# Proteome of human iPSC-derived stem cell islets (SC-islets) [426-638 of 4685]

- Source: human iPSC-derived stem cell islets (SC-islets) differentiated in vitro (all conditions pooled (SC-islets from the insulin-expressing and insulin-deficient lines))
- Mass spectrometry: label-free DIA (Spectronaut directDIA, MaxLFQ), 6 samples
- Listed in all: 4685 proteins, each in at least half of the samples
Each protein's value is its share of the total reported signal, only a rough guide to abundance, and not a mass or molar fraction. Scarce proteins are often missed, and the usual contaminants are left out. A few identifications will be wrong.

{"gene name": "ITGB1", "protein": "Integrin beta-1", "amount (ppm)": 380}
{"gene name": "STX3", "protein": "Syntaxin-3", "amount (ppm)": 380}
{"gene name": "SUPT4H1", "protein": "Transcription elongation factor SPT4", "amount (ppm)": 380}
{"gene name": "FKBP1A", "protein": "Peptidyl-prolyl cis-trans isomerase FKBP1A", "amount (ppm)": 380}
{"gene name": "SNRPD3", "protein": "Small nuclear ribonucleoprotein Sm D3", "amount (ppm)": 370}
{"gene name": "SSBP1", "protein": "Single-stranded DNA-binding protein, mitochondrial", "amount (ppm)": 370}
{"gene name": "CLINT1", "protein": "Clathrin interactor 1", "amount (ppm)": 370}
{"gene name": "LUC7L", "protein": "Putative RNA-binding protein Luc7-like 1", "amount (ppm)": 370}
{"gene name": "IGFBP3", "protein": "Insulin-like growth factor-binding protein 3", "amount (ppm)": 370}
{"gene name": "RPL28", "protein": "Large ribosomal subunit protein eL28", "amount (ppm)": 370}
{"gene name": "LIN7C", "protein": "Protein lin-7 homolog C", "amount (ppm)": 370}
{"gene name": "SERPINH1", "protein": "Serpin H1", "amount (ppm)": 370}
{"gene name": "RPS16", "protein": "Small ribosomal subunit protein uS9", "amount (ppm)": 370}
{"gene name": "CTNND1", "protein": "Catenin delta-1", "amount (ppm)": 360}
{"gene name": "TPD52L2", "protein": "Tumor protein D54", "amount (ppm)": 360}
{"gene name": "ATIC", "protein": "Bifunctional purine biosynthesis protein ATIC", "amount (ppm)": 360}
{"gene name": "ARPC5L", "protein": "Actin-related protein 2/3 complex subunit 5-like protein", "amount (ppm)": 360}
{"gene name": "TPD52", "protein": "Tumor protein D52", "amount (ppm)": 360}
{"gene name": "RPL4", "protein": "Large ribosomal subunit protein uL4", "amount (ppm)": 360}
{"gene name": "MACROH2A2", "protein": "Core histone macro-H2A.2", "amount (ppm)": 360}
{"gene name": "CALU", "protein": "Calumenin", "amount (ppm)": 360}
{"gene name": "PSMC6", "protein": "26S proteasome regulatory subunit 10B", "amount (ppm)": 360}
{"gene name": "COX7A2", "protein": "Cytochrome c oxidase subunit 7A2, mitochondrial", "amount (ppm)": 360}
{"gene name": "PLS3", "protein": "Plastin-3", "amount (ppm)": 360}
{"gene name": "THRAP3", "protein": "Thyroid hormone receptor-associated protein 3", "amount (ppm)": 360}
{"gene name": "BASP1", "protein": "Brain acid soluble protein 1", "amount (ppm)": 360}
{"gene name": "PSMB2", "protein": "Proteasome subunit beta type-2", "amount (ppm)": 360}
{"gene name": "CTTN", "protein": "Src substrate cortactin", "amount (ppm)": 350}
{"gene name": "SLC25A3", "protein": "Solute carrier family 25 member 3", "amount (ppm)": 350}
{"gene name": "SUMO1", "protein": "Small ubiquitin-related modifier 1", "amount (ppm)": 350}
{"gene name": "RHOA", "protein": "Transforming protein RhoA", "amount (ppm)": 350}
{"gene name": "CYC1", "protein": "Cytochrome c1, heme protein, mitochondrial", "amount (ppm)": 350}
{"gene name": "SUMO3", "protein": "Small ubiquitin-related modifier 3", "amount (ppm)": 350}
{"gene name": "SRRT", "protein": "Serrate RNA effector molecule homolog", "amount (ppm)": 350}
{"gene name": "DDX1", "protein": "ATP-dependent RNA helicase DDX1", "amount (ppm)": 350}
{"gene name": "SF3A3", "protein": "Splicing factor 3A subunit 3", "amount (ppm)": 350}
{"gene name": "ARGLU1", "protein": "Arginine and glutamate-rich protein 1", "amount (ppm)": 350}
{"gene name": "CSE1L", "protein": "Exportin-2", "amount (ppm)": 350}
{"gene name": "H1-10", "protein": "Histone H1.10", "amount (ppm)": 350}
{"gene name": "PCMT1", "protein": "Protein-L-isoaspartate(D-aspartate) O-methyltransferase", "amount (ppm)": 350}
{"gene name": "SSRP1", "protein": "FACT complex subunit SSRP1", "amount (ppm)": 350}
{"gene name": "COX7C", "protein": "Cytochrome c oxidase subunit 7C, mitochondrial", "amount (ppm)": 350}
{"gene name": "UBE2I", "protein": "SUMO-conjugating enzyme UBC9", "amount (ppm)": 350}
{"gene name": "RPL7A", "protein": "Large ribosomal subunit protein eL8", "amount (ppm)": 340}
{"gene name": "GANAB", "protein": "Neutral alpha-glucosidase AB", "amount (ppm)": 340}
{"gene name": "RPL35", "protein": "Large ribosomal subunit protein uL29", "amount (ppm)": 340}
{"gene name": "APEX1", "protein": "DNA repair nuclease/redox regulator APEX1", "amount (ppm)": 340}
{"gene name": "LDHA", "protein": "L-lactate dehydrogenase A chain", "amount (ppm)": 340}
{"gene name": "RTN3", "protein": "Reticulon-3", "amount (ppm)": 340}
{"gene name": "SMARCC2", "protein": "SWI/SNF complex subunit SMARCC2", "amount (ppm)": 340}
{"gene name": "DLST", "protein": "Dihydrolipoyllysine-residue succinyltransferase component of 2-oxoglutarate dehydrogenase complex, mitochondrial", "amount (ppm)": 340}
{"gene name": "IGFBP5", "protein": "Insulin-like growth factor-binding protein 5", "amount (ppm)": 340}
{"gene name": "ELAVL1", "protein": "ELAV-like protein 1", "amount (ppm)": 340}
{"gene name": "DARS1", "protein": "Aspartate--tRNA ligase, cytoplasmic", "amount (ppm)": 340}
{"gene name": "SRSF9", "protein": "Serine/arginine-rich splicing factor 9", "amount (ppm)": 340}
{"gene name": "ACIN1", "protein": "Apoptotic chromatin condensation inducer in the nucleus", "amount (ppm)": 340}
{"gene name": "RPL23A", "protein": "Large ribosomal subunit protein uL23", "amount (ppm)": 340}
{"gene name": "PSMB6", "protein": "Proteasome subunit beta type-6", "amount (ppm)": 330}
{"gene name": "PFDN6", "protein": "Prefoldin subunit 6", "amount (ppm)": 330}
{"gene name": "GAL", "protein": "Galanin peptides", "amount (ppm)": 330}
{"gene name": "DNAJC8", "protein": "DnaJ homolog subfamily C member 8", "amount (ppm)": 330}
{"gene name": "UBE2M", "protein": "NEDD8-conjugating enzyme Ubc12", "amount (ppm)": 330}
{"gene name": "RPL27", "protein": "Large ribosomal subunit protein eL27", "amount (ppm)": 330}
{"gene name": "COX5B", "protein": "Cytochrome c oxidase subunit 5B, mitochondrial", "amount (ppm)": 330}
{"gene name": "RPL24", "protein": "Large ribosomal subunit protein eL24", "amount (ppm)": 330}
{"gene name": "ELOB", "protein": "Elongin-B", "amount (ppm)": 330}
{"gene name": "PRDX4", "protein": "Peroxiredoxin-4", "amount (ppm)": 330}
{"gene name": "HNRNPF", "protein": "Heterogeneous nuclear ribonucleoprotein F", "amount (ppm)": 330}
{"gene name": "IDI1", "protein": "Isopentenyl-diphosphate Delta-isomerase 1", "amount (ppm)": 330}
{"gene name": "CTNNB1", "protein": "Catenin beta-1", "amount (ppm)": 330}
{"gene name": "TXNDC5", "protein": "Thioredoxin domain-containing protein 5", "amount (ppm)": 330}
{"gene name": "RPL21", "protein": "Large ribosomal subunit protein eL21", "amount (ppm)": 330}
{"gene name": "FMC1", "protein": "Protein FMC1 homolog", "amount (ppm)": 330}
{"gene name": "LRPPRC", "protein": "Leucine-rich PPR motif-containing protein, mitochondrial", "amount (ppm)": 330}
{"gene name": "ARPC3", "protein": "Actin-related protein 2/3 complex subunit 3", "amount (ppm)": 320}
{"gene name": "UBXN1", "protein": "UBX domain-containing protein 1", "amount (ppm)": 320}
{"gene name": "PSME3", "protein": "Proteasome activator complex subunit 3", "amount (ppm)": 320}
{"gene name": "CRMP1", "protein": "Dihydropyrimidinase-related protein 1", "amount (ppm)": 320}
{"gene name": "CCT6A", "protein": "T-complex protein 1 subunit zeta", "amount (ppm)": 320}
{"gene name": "PPA1", "protein": "Inorganic pyrophosphatase", "amount (ppm)": 320}
{"gene name": "PSMA7", "protein": "Proteasome subunit alpha type-7", "amount (ppm)": 320}
{"gene name": "COPA", "protein": "Coatomer subunit alpha", "amount (ppm)": 320}
{"gene name": "PRCP", "protein": "Lysosomal Pro-X carboxypeptidase", "amount (ppm)": 320}
{"gene name": "SEPTIN9", "protein": "Septin-9", "amount (ppm)": 310}
{"gene name": "NUCB2", "protein": "Nucleobindin-2", "amount (ppm)": 310}
{"gene name": "PSPH", "protein": "Phosphoserine phosphatase", "amount (ppm)": 310}
{"gene name": "TUFM", "protein": "Elongation factor Tu, mitochondrial", "amount (ppm)": 310}
{"gene name": "CCT3", "protein": "T-complex protein 1 subunit gamma", "amount (ppm)": 310}
{"gene name": "HEXB", "protein": "Beta-hexosaminidase subunit beta", "amount (ppm)": 310}
{"gene name": "PPP1R7", "protein": "Protein phosphatase 1 regulatory subunit 7", "amount (ppm)": 310}
{"gene name": "GLOD4", "protein": "Glyoxalase domain-containing protein 4", "amount (ppm)": 310}
{"gene name": "ERP44", "protein": "Endoplasmic reticulum resident protein 44", "amount (ppm)": 310}
{"gene name": "HARS1", "protein": "Histidine--tRNA ligase, cytoplasmic", "amount (ppm)": 310}
{"gene name": "CHMP4B", "protein": "Charged multivesicular body protein 4b", "amount (ppm)": 310}
{"gene name": "RPL14", "protein": "Large ribosomal subunit protein eL14", "amount (ppm)": 310}
{"gene name": "PLBD2", "protein": "Putative phospholipase B-like 2", "amount (ppm)": 300}
{"gene name": "IRGQ", "protein": "Immunity-related GTPase family Q protein", "amount (ppm)": 300}
{"gene name": "SND1", "protein": "Staphylococcal nuclease domain-containing protein 1", "amount (ppm)": 300}
{"gene name": "SERPINB6", "protein": "Serpin B6", "amount (ppm)": 300}
{"gene name": "SOS1", "protein": "Son of sevenless homolog 1", "amount (ppm)": 300}
{"gene name": "TFG", "protein": "Protein TFG", "amount (ppm)": 300}
{"gene name": "UBE2L3", "protein": "Ubiquitin-conjugating enzyme E2 L3", "amount (ppm)": 300}
{"gene name": "DSP", "protein": "Desmoplakin", "amount (ppm)": 300}
{"gene name": "KIF5B", "protein": "Kinesin-1 heavy chain", "amount (ppm)": 300}
{"gene name": "MTHFD1", "protein": "C-1-tetrahydrofolate synthase, cytoplasmic", "amount (ppm)": 300}
{"gene name": "RANGAP1", "protein": "Ran GTPase-activating protein 1", "amount (ppm)": 300}
{"gene name": "SCG3", "protein": "Secretogranin-3", "amount (ppm)": 300}
{"gene name": "RPS2", "protein": "Small ribosomal subunit protein uS5", "amount (ppm)": 300}
{"gene name": "U2AF2", "protein": "Splicing factor U2AF 65 kDa subunit", "amount (ppm)": 300}
{"gene name": "GLUD1", "protein": "Glutamate dehydrogenase 1, mitochondrial", "amount (ppm)": 300}
{"gene name": "FASN", "protein": "Fatty acid synthase", "amount (ppm)": 290}
{"gene name": "SOD2", "protein": "Superoxide dismutase [Mn], mitochondrial", "amount (ppm)": 290}
{"gene name": "UQCRC1", "protein": "Cytochrome b-c1 complex subunit 1, mitochondrial", "amount (ppm)": 290}
{"gene name": "SCARB2", "protein": "Lysosome membrane protein 2", "amount (ppm)": 290}
{"gene name": "RPS5", "protein": "Small ribosomal subunit protein uS7", "amount (ppm)": 290}
{"gene name": "STAT1", "protein": "Signal transducer and activator of transcription 1-alpha/beta", "amount (ppm)": 290}
{"gene name": "MYH10", "protein": "Myosin-10", "amount (ppm)": 290}
{"gene name": "PSMA4", "protein": "Proteasome subunit alpha type-4", "amount (ppm)": 290}
{"gene name": "SNRPB/SNRPN", "protein": "Small nuclear ribonucleoprotein-associated proteins B and B'", "amount (ppm)": 290}
{"gene name": "STMN2", "protein": "Stathmin-2", "amount (ppm)": 290}
{"gene name": "NDUFB1", "protein": "NADH dehydrogenase [ubiquinone] 1 beta subcomplex subunit 1", "amount (ppm)": 290}
{"gene name": "PFDN1", "protein": "Prefoldin subunit 1", "amount (ppm)": 290}
{"gene name": "ALDH6A1", "protein": "Methylmalonate-semialdehyde/malonate-semialdehyde dehydrogenase [acylating], mitochondrial", "amount (ppm)": 290}
{"gene name": "WDR1", "protein": "WD repeat-containing protein 1", "amount (ppm)": 290}
{"gene name": "GET3", "protein": "ATPase GET3", "amount (ppm)": 290}
{"gene name": "TUT4", "protein": "Terminal uridylyltransferase 4", "amount (ppm)": 290}
{"gene name": "RUVBL2", "protein": "RuvB-like 2", "amount (ppm)": 280}
{"gene name": "HM13", "protein": "Signal peptide peptidase", "amount (ppm)": 280}
{"gene name": "B2M", "protein": "Isoform of P61769, Beta-2-microglobulin", "amount (ppm)": 280}
{"gene name": "AARS1", "protein": "Alanine--tRNA ligase, cytoplasmic", "amount (ppm)": 280}
{"gene name": "RPN1", "protein": "Dolichyl-diphosphooligosaccharide--protein glycosyltransferase subunit 1", "amount (ppm)": 280}
{"gene name": "DHX15", "protein": "ATP-dependent RNA helicase DHX15", "amount (ppm)": 280}
{"gene name": "LAP3", "protein": "Cytosol aminopeptidase", "amount (ppm)": 280}
{"gene name": "RCC1", "protein": "Regulator of chromosome condensation", "amount (ppm)": 280}
{"gene name": "NCSTN", "protein": "Nicastrin", "amount (ppm)": 280}
{"gene name": "TST", "protein": "Thiosulfate sulfurtransferase", "amount (ppm)": 280}
{"gene name": "YWHAB", "protein": "14-3-3 protein beta/alpha", "amount (ppm)": 280}
{"gene name": "RPL11", "protein": "Large ribosomal subunit protein uL5", "amount (ppm)": 280}
{"gene name": "IGF2BP1", "protein": "Insulin-like growth factor 2 mRNA-binding protein 1", "amount (ppm)": 280}
{"gene name": "RAC2/RAC3/RAC1", "protein": "Ras-related C3 botulinum toxin substrate 2", "amount (ppm)": 280}
{"gene name": "SMPDL3B", "protein": "Acid sphingomyelinase-like phosphodiesterase 3b", "amount (ppm)": 280}
{"gene name": "ENSG00000276612", "protein": "ENSG00000276612 readthrough, Utp12 domain-containing protein", "amount (ppm)": 280}
{"gene name": "CDH2", "protein": "Cadherin-2", "amount (ppm)": 270}
{"gene name": "ARPC2", "protein": "Actin-related protein 2/3 complex subunit 2", "amount (ppm)": 270}
{"gene name": "CTSZ", "protein": "Cathepsin Z", "amount (ppm)": 270}
{"gene name": "FAM162A", "protein": "Protein FAM162A", "amount (ppm)": 270}
{"gene name": "CS", "protein": "Citrate synthase, mitochondrial", "amount (ppm)": 270}
{"gene name": "DDAH1", "protein": "N(G),N(G)-dimethylarginine dimethylaminohydrolase 1", "amount (ppm)": 270}
{"gene name": "ATP6V1A", "protein": "V-type proton ATPase catalytic subunit A", "amount (ppm)": 270}
{"gene name": "TSN", "protein": "Translin", "amount (ppm)": 270}
{"gene name": "CZIB", "protein": "CXXC motif containing zinc binding protein", "amount (ppm)": 270}
{"gene name": "PPID", "protein": "Peptidyl-prolyl cis-trans isomerase D", "amount (ppm)": 270}
{"gene name": "MRPS23", "protein": "Small ribosomal subunit protein mS23", "amount (ppm)": 270}
{"gene name": "RPL17", "protein": "Large ribosomal subunit protein uL22", "amount (ppm)": 270}
{"gene name": "DUT", "protein": "Deoxyuridine 5'-triphosphate nucleotidohydrolase, mitochondrial", "amount (ppm)": 270}
{"gene name": "TPPP3", "protein": "Tubulin polymerization-promoting protein family member 3", "amount (ppm)": 270}
{"gene name": "TALDO1", "protein": "Transaldolase", "amount (ppm)": 270}
{"gene name": "DNAJB11", "protein": "DnaJ homolog subfamily B member 11", "amount (ppm)": 270}
{"gene name": "AIMP1", "protein": "Aminoacyl tRNA synthase complex-interacting multifunctional protein 1", "amount (ppm)": 270}
{"gene name": "RACK1", "protein": "Small ribosomal subunit protein RACK1", "amount (ppm)": 270}
{"gene name": "FSCN1", "protein": "Fascin", "amount (ppm)": 270}
{"gene name": "SLC25A24", "protein": "Mitochondrial adenyl nucleotide antiporter SLC25A24", "amount (ppm)": 270}
{"gene name": "ACTR3", "protein": "Actin-related protein 3", "amount (ppm)": 260}
{"gene name": "LZIC", "protein": "Protein LZIC", "amount (ppm)": 260}
{"gene name": "IPO5", "protein": "Importin-5", "amount (ppm)": 260}
{"gene name": "IMPDH2", "protein": "Inosine-5'-monophosphate dehydrogenase 2", "amount (ppm)": 260}
{"gene name": "ENSA", "protein": "Alpha-endosulfine", "amount (ppm)": 260}
{"gene name": "OLA1", "protein": "Obg-like ATPase 1", "amount (ppm)": 260}
{"gene name": "ABHD11", "protein": "sn-1-specific diacylglycerol lipase ABHD11", "amount (ppm)": 260}
{"gene name": "NARS1", "protein": "Asparagine--tRNA ligase, cytoplasmic", "amount (ppm)": 260}
{"gene name": "LAMP1", "protein": "Lysosome-associated membrane glycoprotein 1", "amount (ppm)": 260}
{"gene name": "PEPD", "protein": "Xaa-Pro dipeptidase", "amount (ppm)": 260}
{"gene name": "TCERG1", "protein": "Transcription elongation regulator 1", "amount (ppm)": 260}
{"gene name": "ENSG00000262660", "protein": "ENSG00000262660 readthrough, cDNA FLJ60124, highly similar to Mitochondrial dicarboxylate carrier", "amount (ppm)": 260}
{"gene name": "PSMD2", "protein": "26S proteasome non-ATPase regulatory subunit 2", "amount (ppm)": 260}
{"gene name": "COPE", "protein": "Isoform of O14579, Coatomer subunit epsilon", "amount (ppm)": 260}
{"gene name": "LSM6", "protein": "U6 snRNA-associated Sm-like protein LSm6", "amount (ppm)": 260}
{"gene name": "CYB5R3", "protein": "NADH-cytochrome b5 reductase 3", "amount (ppm)": 260}
{"gene name": "TOMM7", "protein": "Mitochondrial import receptor subunit TOM7 homolog", "amount (ppm)": 260}
{"gene name": "HSPA4", "protein": "Heat shock 70 kDa protein 4", "amount (ppm)": 260}
{"gene name": "SNRPD2", "protein": "Small nuclear ribonucleoprotein Sm D2", "amount (ppm)": 260}
{"gene name": "RALB", "protein": "Ras-related protein Ral-B", "amount (ppm)": 260}
{"gene name": "MAN1A1", "protein": "Mannosyl-oligosaccharide 1,2-alpha-mannosidase IA", "amount (ppm)": 260}
{"gene name": "GRB2", "protein": "Growth factor receptor-bound protein 2", "amount (ppm)": 260}
{"gene name": "UBL5", "protein": "Ubiquitin-like protein 5", "amount (ppm)": 260}
{"gene name": "ILF2", "protein": "Interleukin enhancer-binding factor 2", "amount (ppm)": 260}
{"gene name": "ECH1", "protein": "Delta(3,5)-Delta(2,4)-dienoyl-CoA isomerase, mitochondrial", "amount (ppm)": 260}
{"gene name": "KRT7", "protein": "Keratin, type II cytoskeletal 7", "amount (ppm)": 250}
{"gene name": "CTBP1", "protein": "C-terminal-binding protein 1", "amount (ppm)": 250}
{"gene name": "PFDN2", "protein": "Prefoldin subunit 2", "amount (ppm)": 250}
{"gene name": "EIF4E", "protein": "Eukaryotic translation initiation factor 4E", "amount (ppm)": 250}
{"gene name": "ATP1A1", "protein": "Sodium/potassium-transporting ATPase subunit alpha-1", "amount (ppm)": 250}
{"gene name": "PTPA", "protein": "Serine/threonine-protein phosphatase 2A activator", "amount (ppm)": 250}
{"gene name": "CNDP2", "protein": "Cytosolic non-specific dipeptidase", "amount (ppm)": 250}
{"gene name": "GPI", "protein": "Glucose-6-phosphate isomerase", "amount (ppm)": 250}
{"gene name": "ALCAM", "protein": "CD166 antigen", "amount (ppm)": 250}
{"gene name": "CRKL", "protein": "Crk-like protein", "amount (ppm)": 250}
{"gene name": "UQCRQ", "protein": "Cytochrome b-c1 complex subunit 8", "amount (ppm)": 250}
{"gene name": "EIF3CL/EIF3C", "protein": "Eukaryotic translation initiation factor 3 subunit C-like protein", "amount (ppm)": 250}
{"gene name": "FTL", "protein": "Ferritin light chain", "amount (ppm)": 250}
{"gene name": "SAR1A", "protein": "Small COPII coat GTPase SAR1A", "amount (ppm)": 250}
{"gene name": "SCRN1", "protein": "Secernin-1", "amount (ppm)": 250}
{"gene name": "DECR1", "protein": "2,4-dienoyl-CoA reductase [(3E)-enoyl-CoA-producing], mitochondrial", "amount (ppm)": 250}
{"gene name": "GOT1", "protein": "Aspartate aminotransferase, cytoplasmic", "amount (ppm)": 250}
{"gene name": "TMED4", "protein": "Transmembrane emp24 domain-containing protein 4", "amount (ppm)": 250}
{"gene name": "RAB1B", "protein": "Ras-related protein Rab-1B", "amount (ppm)": 250}
{"gene name": "CCT7", "protein": "T-complex protein 1 subunit eta", "amount (ppm)": 250}
{"gene name": "DSG2", "protein": "Desmoglein-2", "amount (ppm)": 250}
{"gene name": "DYNC1H1", "protein": "Cytoplasmic dynein 1 heavy chain 1", "amount (ppm)": 250}
{"gene name": "CDC5L", "protein": "Cell division cycle 5-like protein", "amount (ppm)": 250}
{"gene name": "MYEF2", "protein": "Isoform of Q9P2K5, Myelin expression factor 2", "amount (ppm)": 250}
{"gene name": "ACP2", "protein": "Lysosomal acid phosphatase", "amount (ppm)": 240}
{"gene name": "ARF3/ARF1", "protein": "ADP-ribosylation factor 3", "amount (ppm)": 240}